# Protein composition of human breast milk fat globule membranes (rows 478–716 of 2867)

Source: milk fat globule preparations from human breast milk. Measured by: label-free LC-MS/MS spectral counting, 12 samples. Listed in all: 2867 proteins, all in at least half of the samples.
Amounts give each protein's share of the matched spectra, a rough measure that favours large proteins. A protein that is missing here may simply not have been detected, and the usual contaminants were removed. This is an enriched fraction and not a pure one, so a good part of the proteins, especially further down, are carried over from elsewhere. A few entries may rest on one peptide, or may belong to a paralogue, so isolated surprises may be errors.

| rank | gene | accession | description | share (ppm) | found in | usual location |
| --- | --- | --- | --- | --- | --- | --- |
| 478 | RAB5B | P61020 | Ras-related protein Rab-5B | 460 | 12/12 | cell membrane and early endosome membrane |
| 479 | SRPRB | Q9Y5M8 | Signal recognition particle receptor subunit beta | 460 | 12/12 | endoplasmic reticulum |
| 480 | ARCN1 | P48444 | Coatomer subunit delta | 460 | 12/12 | cytoplasm and Golgi |
| 481 | AGR2 | O95994 | Anterior gradient protein 2 homolog | 450 | 12/12 | secreted and endoplasmic reticulum |
| 482 | AKR1C3 | P42330 | Aldo-keto reductase family 1 member C3 | 450 | 12/12 | cytoplasm |
| 483 | RPL5 | P46777 | Large ribosomal subunit protein uL18 | 450 | 12/12 | cytoplasm and nucleus |
| 484 | RPS2 | P15880 | Small ribosomal subunit protein uS5 | 450 | 12/12 | cytoplasm and nucleus |
| 485 | CES3 | Q6UWW8 | Carboxylesterase 3 | 450 | 12/12 | endoplasmic reticulum |
| 486 | RPL8 | P62917 | Large ribosomal subunit protein uL2 | 450 | 12/12 | cytoplasm |
| 487 | EIF3I | Q13347 | Eukaryotic translation initiation factor 3 subunit I | 450 | 12/12 | cytoplasm |
| 488 | LANCL1 | O43813 | Glutathione S-transferase LANCL1 | 450 | 12/12 | cytoplasm and cell membrane |
| 489 | SLC39A8 | Q9C0K1 | Metal cation symporter ZIP8 | 450 | 12/12 | cell membrane and lysosome |
| 490 | ARPC1B | O15143 | Actin-related protein 2/3 complex subunit 1B | 450 | 12/12 | cytoplasm and cytoskeleton |
| 491 | CD97 | CD97_HUMAN | CD97 antigen | 450 | 12/12 |  |
| 492 | FBP1 | P09467 | Fructose-1,6-bisphosphatase 1 | 450 | 12/12 |  |
| 493 | SEC22B | O75396 | Vesicle-trafficking protein SEC22b | 450 | 12/12 | endoplasmic reticulum and Golgi |
| 494 | EIF3D | O15371 | Eukaryotic translation initiation factor 3 subunit D | 450 | 12/12 | cytoplasm |
| 495 | CLIC1 | O00299 | Chloride intracellular channel protein 1 | 440 | 12/12 | nucleus and cytoplasm |
| 496 | TMC5 | Q6UXY8 | Transmembrane channel-like protein 5 | 440 | 12/12 | membrane |
| 497 | PSMD14 | O00487 | 26S proteasome non-ATPase regulatory subunit 14 | 440 | 12/12 |  |
| 498 | DNM2 | P50570 | Dynamin-2 | 440 | 12/12 | cytoplasm and cytoskeleton |
| 499 | PNPLA2 | Q96AD5 | Patatin-like phospholipase domain-containing protein 2 | 440 | 12/12 | lipid droplet and cell membrane |
| 500 | PYGB | P11216 | Glycogen phosphorylase, brain form | 440 | 12/12 |  |
| 501 | MSRA | Q9UJ68 | Mitochondrial peptide methionine sulfoxide reductase | 440 | 12/12 | mitochondrion and cytoplasm |
| 502 | HIBADH | P31937 | 3-hydroxyisobutyrate dehydrogenase, mitochondrial | 440 | 12/12 | mitochondrion |
| 503 | ACAT2 | Q9BWD1 | Acetyl-CoA acetyltransferase, cytosolic | 440 | 12/12 | cytoplasm and cytosol |
| 504 | BLVRB | P30043 | Flavin reductase (NADPH) | 440 | 12/12 | cytoplasm |
| 505 | EIF3L | Q9Y262 | Eukaryotic translation initiation factor 3 subunit L | 440 | 12/12 | cytoplasm |
| 506 | RNPEP | Q9H4A4 | Aminopeptidase B | 440 | 12/12 | secreted |
| 507 | ARL15 | Q9NXU5 | ADP-ribosylation factor-like protein 15 | 440 | 12/12 |  |
| 508 | TBL2 | Q9Y4P3 | Transducin beta-like protein 2 | 430 | 12/12 |  |
| 509 | SERINC2 | Q96SA4 | Serine incorporator 2 | 430 | 12/12 | cell membrane |
| 510 | TMED9 | Q9BVK6 | Transmembrane emp24 domain-containing protein 9 | 430 | 12/12 | endoplasmic reticulum and Golgi |
| 511 | YWHAQ | P27348 | 14-3-3 protein theta | 430 | 12/12 | cytoplasm |
| 512 | EIF2S1 | P05198 | Eukaryotic translation initiation factor 2 subunit 1 | 430 | 12/12 | cytoplasm and stress granule |
| 513 | THEM6 | Q8WUY1 | Protein THEM6 | 430 | 12/12 | secreted |
| 514 | RPS12 | P25398 | Small ribosomal subunit protein eS12 | 430 | 12/12 | cytoplasm and nucleus |
| 515 | PNP | P00491 | Purine nucleoside phosphorylase | 430 | 12/12 | cytoplasm |
| 516 | MYL12A/MYL12B | P19105 | Myosin regulatory light chain 12A | 420 | 12/12 |  |
| 517 | HIBCH | Q6NVY1 | 3-hydroxyisobutyryl-CoA hydrolase, mitochondrial | 420 | 12/12 | mitochondrion |
| 518 | PPP2R1A | P30153 | Serine/threonine-protein phosphatase 2A 65 kDa regulatory subunit A alpha isoform | 420 | 12/12 | cytoplasm and nucleus |
| 519 | PSMD5 | Q16401 | 26S proteasome non-ATPase regulatory subunit 5 | 420 | 12/12 |  |
| 520 | CSNK1A1 | P48729 | Casein kinase I isoform alpha | 420 | 12/12 | cytoplasm and cytoskeleton |
| 521 | YWHAG | P61981 | 14-3-3 protein gamma | 420 | 12/12 | cytoplasm and cytosol |
| 522 | RPS4X | P62701 | Small ribosomal subunit protein eS4, X isoform | 420 | 12/12 | cytoplasm and nucleus |
| 523 | RPS17 | P08708 | Small ribosomal subunit protein eS17 | 420 | 12/12 | cytoplasm and nucleus |
| 524 | TMX1 | Q9H3N1 | Thioredoxin-related transmembrane protein 1 | 420 | 12/12 | endoplasmic reticulum and mitochondrion |
| 525 | SUMF2 | Q8NBJ7 | Inactive C-alpha-formylglycine-generating enzyme 2 | 420 | 12/12 | endoplasmic reticulum |
| 526 | PIP4K2C | Q8TBX8 | Phosphatidylinositol 5-phosphate 4-kinase type-2 gamma | 420 | 12/12 | endoplasmic reticulum and cytoplasm |
| 527 | FAM114A2 | Q9NRY5 | Protein FAM114A2 | 420 | 12/12 |  |
| 528 | TRIM25 | Q14258 | E3 ubiquitin/ISG15 ligase TRIM25 | 420 | 12/12 | cytoplasm and stress granule |
| 529 | KPNB1 | Q14974 | Importin subunit beta-1 | 410 | 12/12 | cytoplasm and nucleus |
| 530 | SELENOF | O60613 | Selenoprotein F | 410 | 12/12 | endoplasmic reticulum |
| 531 | G6PD | P11413 | Glucose-6-phosphate 1-dehydrogenase | 410 | 12/12 | cytoplasm and cytosol |
| 532 | PRKAR1A | P10644 | cAMP-dependent protein kinase type I-alpha regulatory subunit | 410 | 12/12 | cell membrane |
| 533 | NHERF1 | O14745 | Na(+)/H(+) exchange regulatory cofactor NHE-RF1 | 410 | 12/12 | cytoplasm and apical cell membrane |
| 534 | DYNC1LI2 | O43237 | Cytoplasmic dynein 1 light intermediate chain 2 | 410 | 12/12 | cytoplasm and cytoskeleton |
| 535 | VDAC1 | P21796 | Non-selective voltage-gated ion channel VDAC1 | 410 | 12/12 | mitochondrion and cell membrane |
| 536 | RP2 | O75695 | Protein XRP2 | 410 | 12/12 | cell membrane and cell projection |
| 537 | ARHGAP18 | Q8N392 | Rho GTPase-activating protein 18 | 410 | 12/12 | cytoplasm |
| 538 | UBXN6 | Q9BZV1 | UBX domain-containing protein 6 | 410 | 12/12 | cytoplasm and cytosol |
| 539 | DNAJC5 | Q9H3Z4 | DnaJ homolog subfamily C member 5 | 410 | 12/12 | cytoplasm and cytosol |
| 540 | EIF2S3 | P41091 | Eukaryotic translation initiation factor 2 subunit 3 | 410 | 12/12 | cytoplasm and cytosol |
| 541 | BTN2A1 | Q7KYR7 | Butyrophilin subfamily 2 member A1 | 400 | 12/12 | membrane |
| 542 | GPAT3 | Q53EU6 | Glycerol-3-phosphate acyltransferase 3 | 400 | 12/12 | endoplasmic reticulum |
| 543 | EIF4G1 | Q04637 | Eukaryotic translation initiation factor 4 gamma 1 | 400 | 12/12 | cytoplasm and nucleus |
| 544 | PITPNB | P48739 | Phosphatidylinositol transfer protein beta isoform | 400 | 12/12 | Golgi and endoplasmic reticulum |
| 545 | AP1B1 | Q10567 | AP-1 complex subunit beta-1 | 400 | 12/12 | Golgi and cytoplasmic vesicle |
| 546 | TMEM43 | Q9BTV4 | Transmembrane protein 43 | 400 | 12/12 | endoplasmic reticulum and nucleus |
| 547 | ENG | P17813 | Endoglin | 400 | 12/12 | cell membrane |
| 548 | ZMPSTE24 | O75844 | CAAX prenyl protease 1 homolog | 400 | 12/12 | endoplasmic reticulum and nucleus |
| 549 | MLEC | Q14165 | Malectin | 400 | 12/12 | endoplasmic reticulum |
| 550 | DARS1 | P14868 | Aspartate--tRNA ligase, cytoplasmic | 400 | 12/12 | cytoplasm and cytosol |
| 551 | CCT4 | P50991 | T-complex protein 1 subunit delta | 400 | 12/12 | cytoplasm and melanosome |
| 552 | YWHAH | Q04917 | 14-3-3 protein eta | 390 | 12/12 |  |
| 553 | PPP1CB | P62140 | Serine/threonine-protein phosphatase PP1-beta catalytic subunit | 390 | 12/12 | cytoplasm and nucleus |
| 554 | DDRGK1 | Q96HY6 | DDRGK domain-containing protein 1 | 390 | 12/12 | endoplasmic reticulum |
| 555 | WDR61 | WDR61_HUMAN | WD repeat-containing protein 61 | 390 | 12/12 |  |
| 556 | AP1G1 | O43747 | AP-1 complex subunit gamma-1 | 390 | 12/12 | Golgi and cytoplasmic vesicle |
| 557 | PRDX5 | P30044 | Peroxiredoxin-5, mitochondrial | 390 | 12/12 | mitochondrion and cytoplasm |
| 558 | LRPAP1 | P30533 | Alpha-2-macroglobulin receptor-associated protein | 390 | 12/12 | rough endoplasmic reticulum lumen and endoplasmic reticulum |
| 559 | RAB13 | P51153 | Ras-related protein Rab-13 | 390 | 12/12 | cell membrane and cytoplasmic vesicle membrane |
| 560 | FKBP2 | P26885 | Peptidyl-prolyl cis-trans isomerase FKBP2 | 390 | 12/12 | endoplasmic reticulum |
| 561 | TTC7B | Q86TV6 | Tetratricopeptide repeat protein 7B | 390 | 12/12 | cytoplasm and cytosol |
| 562 | RAB3D | O95716 | Ras-related protein Rab-3D | 390 | 12/12 | cell membrane |
| 563 | HMOX2 | P30519 | Heme oxygenase 2 | 390 | 12/12 | microsome membrane and endoplasmic reticulum |
| 564 | RAB22A | Q9UL26 | Ras-related protein Rab-22A | 390 | 12/12 | endosome membrane and cell membrane |
| 565 | ATRN | O75882 | Attractin | 390 | 12/12 | cell membrane and secreted |
| 566 | STAT5A | P42229 | Signal transducer and activator of transcription 5A | 390 | 11/12 | cytoplasm and nucleus |
| 567 | PSAP | P07602 | Prosaposin | 380 | 12/12 | lysosome and secreted |
| 568 | PRKCD | Q05655 | Protein kinase C delta type | 380 | 12/12 | cytoplasm and perinuclear region |
| 569 | DDX1 | Q92499 | ATP-dependent RNA helicase DDX1 | 380 | 12/12 | nucleus and cytoplasm |
| 570 | DCTN2 | Q13561 | Dynactin subunit 2 | 380 | 12/12 | cytoplasm and cytoskeleton |
| 571 | TOM1 | O60784 | Target of Myb1 membrane trafficking protein | 380 | 12/12 | cytoplasm and endosome membrane |
| 572 | ARL8A | Q96BM9 | ADP-ribosylation factor-like protein 8A | 380 | 12/12 | late endosome membrane and lysosome |
| 573 | ACTR2 | P61160 | Actin-related protein 2 | 380 | 12/12 | cytoplasm and cytoskeleton |
| 574 | RTRAF | Q9Y224 | RNA transcription, translation and transport factor protein | 380 | 12/12 | nucleus and cytoplasm |
| 575 | TMED3 | Q9Y3Q3 | Transmembrane emp24 domain-containing protein 3 | 380 | 12/12 | endoplasmic reticulum and Golgi |
| 576 | ANO10 | Q9NW15 | Anoctamin-10 | 380 | 12/12 | cell membrane |
| 577 | ATP6V0D1 | P61421 | V-type proton ATPase subunit d 1 | 380 | 12/12 | membrane and lysosome |
| 578 | UPF1 | Q92900 | Regulator of nonsense transcripts 1 | 370 | 12/12 | cytoplasm and p-body |
| 579 | CAP1 | Q01518 | Adenylyl cyclase-associated protein 1 | 370 | 12/12 | cell membrane |
| 580 | OGFRL1 | Q5TC84 | Opioid growth factor receptor-like protein 1 | 370 | 12/12 |  |
| 581 | RPS13 | P62277 | Small ribosomal subunit protein uS15 | 370 | 12/12 | cytoplasm and nucleus |
| 582 | TWF2 | Q6IBS0 | Twinfilin-2 | 370 | 12/12 | cytoplasm and cytoskeleton |
| 583 | HACD3 | Q9P035 | Very-long-chain (3R)-3-hydroxyacyl-CoA dehydratase 3 | 370 | 12/12 | endoplasmic reticulum |
| 584 | ARHGDIA | P52565 | Rho GDP-dissociation inhibitor 1 | 370 | 12/12 | cytoplasm |
| 585 | CD9 | P21926 | CD9 antigen | 370 | 12/12 | cell membrane and membrane |
| 586 | PRDX2 | P32119 | Peroxiredoxin-2 | 370 | 12/12 | cytoplasm |
| 587 | RPL15 | P61313 | Large ribosomal subunit protein eL15 | 370 | 12/12 | cytoplasm |
| 588 | RPL10A | P62906 | Large ribosomal subunit protein uL1 | 370 | 12/12 | cytoplasm |
| 589 | LYZ | P61626 | Lysozyme C | 370 | 12/12 | secreted |
| 590 | KDELR1 | P24390 | ER lumen protein-retaining receptor 1 | 370 | 12/12 | Golgi and cytoplasmic vesicle |
| 591 | NBAS | A2RRP1 | NBAS subunit of NRZ tethering complex | 370 | 12/12 | cytoplasm and endoplasmic reticulum |
| 592 | EPHX2 | P34913 | Bifunctional epoxide hydrolase 2 | 370 | 12/12 | cytoplasm and peroxisome |
| 593 | TMEM30A | Q9NV96 | Cell cycle control protein 50A | 370 | 12/12 | membrane and cell membrane |
| 594 | EIF3H | O15372 | Eukaryotic translation initiation factor 3 subunit H | 370 | 12/12 | cytoplasm |
| 595 | HRAS | P01112 | GTPase HRas | 360 | 11/12 | cell membrane and Golgi |
| 596 | EPCAM | P16422 | Epithelial cell adhesion molecule | 360 | 12/12 | lateral cell membrane and cell junction |
| 597 | SEC11C | Q9BY50 | Signal peptidase complex catalytic subunit SEC11C | 360 | 12/12 | endoplasmic reticulum |
| 598 | SYTL4 | Q96C24 | Synaptotagmin-like protein 4 | 360 | 12/12 | membrane and cell membrane |
| 599 | ATP6V0A1 | Q93050 | V-type proton ATPase 116 kDa subunit a 1 | 360 | 12/12 | cytoplasmic vesicle and clathrin-coated vesicle membrane |
| 600 | SNAP29 | O95721 | Synaptosomal-associated protein 29 | 360 | 12/12 | cytoplasm and Golgi |
| 601 | SRP54 | P61011 | Signal recognition particle subunit SRP54 | 360 | 12/12 | nucleus and cytoplasm |
| 602 | RTCB | Q9Y3I0 | RNA-splicing ligase RtcB homolog | 360 | 12/12 | nucleus and cytoplasm |
| 603 | TBC1D8B | Q0IIM8 | TBC1 domain family member 8B | 360 | 12/12 | cytoplasm and cytosol |
| 604 | MTM1 | Q13496 | Myotubularin | 360 | 12/12 | cytoplasm and cell membrane |
| 605 | APOH | P02749 | Beta-2-glycoprotein 1 | 360 | 9/12 | secreted |
| 606 | HTATIP2 | Q9BUP3 | Protein HTATIP2 | 360 | 12/12 | cytoplasm |
| 607 | AMY1A | AMY1_HUMAN | Alpha-amylase 1 | 360 | 12/12 |  |
| 608 | CRABP1 | P29762 | Cellular retinoic acid-binding protein 1 | 350 | 12/12 | cytoplasm |
| 609 | UBR4 | Q5T4S7 | E3 ubiquitin-protein ligase UBR4 | 350 | 12/12 | cytoplasm and cytoskeleton |
| 610 | MDH1 | P40925 | Malate dehydrogenase, cytoplasmic | 350 | 12/12 | cytoplasm and cytosol |
| 611 | RPS24 | P62847 | Small ribosomal subunit protein eS24 | 350 | 12/12 | cytoplasm and nucleus |
| 612 | CORO1B | Q9BR76 | Coronin-1B | 350 | 12/12 | cytoplasm and cytoskeleton |
| 613 | IDH2 | P48735 | Isocitrate dehydrogenase [NADP], mitochondrial | 350 | 12/12 | mitochondrion |
| 614 | HADHA | P40939 | Trifunctional enzyme subunit alpha, mitochondrial | 350 | 12/12 | mitochondrion |
| 615 | SYNCRIP | O60506 | Heterogeneous nuclear ribonucleoprotein Q | 350 | 12/12 | cytoplasm and microsome |
| 616 | FARSA | Q9Y285 | Phenylalanine--tRNA ligase alpha subunit | 350 | 12/12 | cytoplasm |
| 617 | RPS5 | P46782 | Small ribosomal subunit protein uS7 | 340 | 12/12 | cytoplasm and nucleus |
| 618 | PRKRA | O75569 | Interferon-inducible double-stranded RNA-dependent protein kinase activator A | 340 | 12/12 | cytoplasm and perinuclear region |
| 619 | KIAA1324 | K1324_HUMAN | UPF0577 protein KIAA1324 | 340 | 12/12 |  |
| 620 | SERPINA1 | P01009 | Alpha-1-antitrypsin | 340 | 11/12 | secreted and endoplasmic reticulum |
| 621 | PHGDH | O43175 | D-3-phosphoglycerate dehydrogenase | 340 | 12/12 |  |
| 622 | PSMD12 | O00232 | 26S proteasome non-ATPase regulatory subunit 12 | 340 | 12/12 |  |
| 623 | RSPRY1 | Q96DX4 | RING finger and SPRY domain-containing protein 1 | 340 | 12/12 | secreted |
| 624 | SFN | P31947 | 14-3-3 protein sigma | 340 | 12/12 | cytoplasm and nucleus |
| 625 | NME2 | P22392 | Nucleoside diphosphate kinase B | 340 | 12/12 | cytoplasm and cell projection |
| 626 | DNAJB11 | Q9UBS4 | DnaJ homolog subfamily B member 11 | 340 | 12/12 | endoplasmic reticulum |
| 627 | ODR4 | Q5SWX8 | Protein odr-4 homolog | 340 | 12/12 | membrane |
| 628 | SLC28A3 | Q9HAS3 | Solute carrier family 28 member 3 | 340 | 12/12 | cell membrane and endoplasmic reticulum |
| 629 | VTN | P04004 | Vitronectin | 340 | 12/12 | secreted and extracellular space |
| 630 | HM13 | Q8TCT9 | Signal peptide peptidase | 340 | 12/12 | endoplasmic reticulum and membrane |
| 631 | PSMC1 | P62191 | 26S proteasome regulatory subunit 4 | 340 | 12/12 | cytoplasm and nucleus |
| 632 | PREB | PREB_HUMAN | Prolactin regulatory element-binding protein | 340 | 12/12 |  |
| 633 | PSMC5 | P62195 | 26S proteasome regulatory subunit 8 | 330 | 12/12 | cytoplasm and nucleus |
| 634 | MEAK7 | Q6P9B6 | MTOR-associated protein MEAK7 | 330 | 12/12 | membrane and cytoplasm |
| 635 | GMPPA | Q96IJ6 | Mannose-1-phosphate guanylyltransferase regulatory subunit alpha | 330 | 12/12 | cytoplasm |
| 636 | KRT8 | P05787 | Keratin, type II cytoskeletal 8 | 330 | 12/12 | cytoplasm and nucleus |
| 637 | RPL23 | P62829 | Large ribosomal subunit protein uL14 | 330 | 12/12 | cytoplasm |
| 638 | PHB | PHB_HUMAN | Prohibitin | 330 | 12/12 |  |
| 639 | SRP68 | Q9UHB9 | Signal recognition particle subunit SRP68 | 330 | 12/12 | cytoplasm and nucleus |
| 640 | SERPINC1 | P01008 | Antithrombin-III | 330 | 11/12 | secreted and extracellular space |
| 641 | KRT7 | P08729 | Keratin, type II cytoskeletal 7 | 330 | 12/12 | cytoplasm |
| 642 | OSBPL1A | Q9BXW6 | Oxysterol-binding protein-related protein 1 | 330 | 12/12 | late endosome |
| 643 | PACSIN3 | Q9UKS6 | Protein kinase C and casein kinase substrate in neurons protein 3 | 330 | 12/12 | cytoplasm and cell membrane |
| 644 | BTN3A1 | O00481 | Butyrophilin subfamily 3 member A1 | 330 | 12/12 | cell membrane |
| 645 | ALG2 | Q9H553 | Alpha-1,3/1,6-mannosyltransferase ALG2 | 330 | 12/12 | endoplasmic reticulum |
| 646 | TRPM4 | Q8TD43 | Transient receptor potential cation channel subfamily M member 4 | 330 | 12/12 | cell membrane and endoplasmic reticulum |
| 647 | GART | P22102 | Trifunctional purine biosynthetic protein adenosine-3 | 330 | 12/12 |  |
| 648 | LAP3 | P28838 | Cytosol aminopeptidase | 330 | 12/12 | cytoplasm |
| 649 | VPS29 | Q9UBQ0 | Vacuolar protein sorting-associated protein 29 | 320 | 12/12 | cytoplasm and membrane |
| 650 | SCFD1 | Q8WVM8 | Sec1 family domain-containing protein 1 | 320 | 12/12 | cytoplasm and endoplasmic reticulum |
| 651 | ZC3HAV1 | Q7Z2W4 | Zinc finger CCCH-type antiviral protein 1 | 320 | 12/12 | cytoplasm and nucleus |
| 652 | COPE | O14579 | Coatomer subunit epsilon | 320 | 12/12 | cytoplasm and Golgi |
| 653 | SURF4 | O15260 | Surfeit locus protein 4 | 320 | 12/12 | endoplasmic reticulum and Golgi |
| 654 | OTUB1 | Q96FW1 | Ubiquitin thioesterase OTUB1 | 320 | 12/12 | cytoplasm |
| 655 | KARS1 | Q15046 | Lysine--tRNA ligase | 320 | 12/12 | cytoplasm and cytosol |
| 656 | FAM120A | Q9NZB2 | Constitutive coactivator of PPAR-gamma-like protein 1 | 320 | 12/12 | cytoplasm and cell membrane |
| 657 | GC | P02774 | Vitamin D-binding protein | 320 | 12/12 | secreted |
| 658 | LIPE | Q05469 | Hormone-sensitive lipase | 320 | 12/12 | cell membrane and membrane |
| 659 | CSRP1 | P21291 | Cysteine and glycine-rich protein 1 | 320 | 12/12 | nucleus |
| 660 | GMPPB | Q9Y5P6 | Mannose-1-phosphate guanylyltransferase catalytic subunit beta | 320 | 12/12 | cytoplasm |
| 661 | UQCRC2 | P22695 | Cytochrome b-c1 complex subunit 2, mitochondrial | 310 | 11/12 | mitochondrion |
| 662 | TRAM1 | Q15629 | Translocating chain-associated membrane protein 1 | 310 | 12/12 | endoplasmic reticulum |
| 663 | MESD | Q14696 | LRP chaperone MESD | 310 | 12/12 | endoplasmic reticulum |
| 664 | F7 | P08709 | Coagulation factor VII | 310 | 10/12 | secreted |
| 665 | CSTB | P04080 | Cystatin-B | 310 | 11/12 | cytoplasm and nucleus |
| 666 | PLIN5 | Q00G26 | Perilipin-5 | 310 | 12/12 | lipid droplet and cytoplasm |
| 667 | USP5 | P45974 | Ubiquitin carboxyl-terminal hydrolase 5 | 310 | 12/12 | cytoplasm and stress granule |
| 668 | UQCRC1 | P31930 | Cytochrome b-c1 complex subunit 1, mitochondrial | 310 | 12/12 | mitochondrion |
| 669 | EIF5B | O60841 | Eukaryotic translation initiation factor 5B | 310 | 12/12 | cytoplasm |
| 670 | TLN1 | Q9Y490 | Talin-1 | 310 | 12/12 | cell projection and ruffle membrane |
| 671 | SDCBP | O00560 | Syntenin-1 | 310 | 12/12 | cell junction and focal adhesion |
| 672 | PGRMC2 | O15173 | Membrane-associated progesterone receptor component 2 | 310 | 12/12 | membrane and nucleus |
| 673 | EIF3F | O00303 | Eukaryotic translation initiation factor 3 subunit F | 310 | 12/12 | cytoplasm |
| 674 | PLD2 | O14939 | Phospholipase D2 | 310 | 12/12 | cell membrane |
| 675 | RPL9 | P32969 | Large ribosomal subunit protein uL6 | 310 | 12/12 | cytoplasm |
| 676 | TAOK3 | Q9H2K8 | Serine/threonine-protein kinase TAO3 | 310 | 12/12 | cytoplasm and cell membrane |
| 677 | OSBPL2 | Q9H1P3 | Oxysterol-binding protein-related protein 2 | 300 | 12/12 | cytoplasm and cytosol |
| 678 | RPS16 | P62249 | Small ribosomal subunit protein uS9 | 300 | 12/12 | cytoplasm and nucleus |
| 679 | RAB6A | P20340 | Ras-related protein Rab-6A | 300 | 12/12 | Golgi and cytoplasmic vesicle |
| 680 | AKR7A2 | O43488 | Aflatoxin B1 aldehyde reductase member 2 | 300 | 12/12 | mitochondrion and Golgi |
| 681 | DHRSX | Q8N5I4 | Polyprenol dehydrogenase | 300 | 12/12 | lipid droplet and secreted |
| 682 | SCARB2 | Q14108 | Lysosome membrane protein 2 | 300 | 12/12 | lysosome |
| 683 | MDH2 | P40926 | Malate dehydrogenase, mitochondrial | 300 | 11/12 | mitochondrion |
| 684 | B2M | P61769 | Beta-2-microglobulin | 300 | 12/12 | secreted and cell surface |
| 685 | DNAJB2 | P25686 | DnaJ homolog subfamily B member 2 | 300 | 12/12 | cytoplasm and nucleus |
| 686 | ELOVL1 | Q9BW60 | Very long chain fatty acid elongase 1 | 300 | 12/12 | endoplasmic reticulum |
| 687 | LTA4H | P09960 | Leukotriene A-4 hydrolase | 300 | 12/12 | cytoplasm |
| 688 | GNA15 | P30679 | Guanine nucleotide-binding protein subunit alpha-15 | 300 | 12/12 |  |
| 689 | PLEC | Q15149 | Plectin | 300 | 12/12 | cytoplasm and cytoskeleton |
| 690 | CORIN | Q9Y5Q5 | Atrial natriuretic peptide-converting enzyme | 300 | 11/12 | cell membrane and secreted |
| 691 | TOLLIP | Q9H0E2 | Toll-interacting protein | 300 | 12/12 | cytoplasm and endosome |
| 692 | GNG12 | Q9UBI6 | Guanine nucleotide-binding protein G(I)/G(S)/G(O) subunit gamma-12 | 290 | 12/12 | cell membrane |
| 693 | CAND1 | Q86VP6 | Cullin-associated NEDD8-dissociated protein 1 | 290 | 12/12 | cytoplasm and nucleus |
| 694 | RPS8 | P62241 | Small ribosomal subunit protein eS8 | 290 | 12/12 | cytoplasm and membrane |
| 695 | AARS1 | P49588 | Alanine--tRNA ligase, cytoplasmic | 290 | 12/12 | cytoplasm and nucleus |
| 696 | GFUS | Q13630 | GDP-L-fucose synthase | 290 | 12/12 |  |
| 697 | P0DOX7 | P0DOX7 | Immunoglobulin kappa light chain | 290 | 7/12 | secreted and cell membrane |
| 698 | TMPRSS2 | O15393 | Transmembrane protease serine 2 | 290 | 12/12 | cell membrane and secreted |
| 699 | P0DOX5 | P0DOX5 | Immunoglobulin gamma-1 heavy chain | 290 | 11/12 | secreted and cell membrane |
| 700 | HLA-B | P01889 | HLA class I histocompatibility antigen, B alpha chain | 290 | 12/12 | cell membrane and endoplasmic reticulum |
| 701 | CRYAB | P02511 | Alpha-crystallin B chain | 290 | 12/12 | cytoplasm and nucleus |
| 702 | TMEM171 | Q8WVE6 | Transmembrane protein 171 | 290 | 11/12 | membrane |
| 703 | RTN4 | Q9NQC3 | Reticulon-4 | 290 | 12/12 | endoplasmic reticulum and cell membrane |
| 704 | ABCD1 | P33897 | ATP-binding cassette sub-family D member 1 | 290 | 11/12 | peroxisome and mitochondrion |
| 705 | FAM84B | FA84B_HUMAN | Protein FAM84B | 290 | 12/12 |  |
| 706 | APOD | P05090 | Apolipoprotein D | 290 | 12/12 | secreted |
| 707 | C4BPA | P04003 | C4b-binding protein alpha chain | 290 | 12/12 | secreted |
| 708 | IL6ST | P40189 | Interleukin-6 receptor subunit beta | 290 | 12/12 | cell membrane and secreted |
| 709 | CYP20A1 | Q6UW02 | Cytochrome P450 20A1 | 290 | 12/12 | membrane |
| 710 | ESYT2 | A0FGR8 | Extended synaptotagmin-2 | 290 | 12/12 | cell membrane and endoplasmic reticulum |
| 711 | LAMP1 | P11279 | Lysosome-associated membrane glycoprotein 1 | 290 | 12/12 | lysosome and endosome membrane |
| 712 | ANXA7 | P20073 | Annexin A7 | 290 | 12/12 |  |
| 713 | SERPINB6 | P35237 | Serpin B6 | 280 | 12/12 | cytoplasm |
| 714 | LPO | P22079 | Lactoperoxidase | 280 | 12/12 | secreted and cytoplasm |
| 715 | PSMB3 | P49720 | Proteasome subunit beta type-3 | 280 | 12/12 | cytoplasm and nucleus |
| 716 | CYP51A1 | Q16850 | Lanosterol 14-alpha demethylase | 280 | 12/12 | endoplasmic reticulum and microsome membrane |